Title: Staphylococcus aureus gapB Glyceraldehyde-3-phosphate dehydrogenase

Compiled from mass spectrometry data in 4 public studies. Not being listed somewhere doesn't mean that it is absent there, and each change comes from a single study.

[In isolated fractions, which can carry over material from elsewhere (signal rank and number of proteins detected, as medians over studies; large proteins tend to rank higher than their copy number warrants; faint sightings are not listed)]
cultured cells, insoluble fraction — rank 140 of 600 (1 study)
cultured cells, cytoplasm — rank 160 of 730 (1 study)

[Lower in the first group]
nanopillar surface NW-850-5 vs smooth titanium control surface — Staphylococcus aureus Newman cells recovered from titanium discs after 24 h — 2.1-fold (n=3)
crizotinib (0.5x MIC, 1 h) vs untreated — S. aureus Newman cultured in TSB — 2.3-fold (n=3)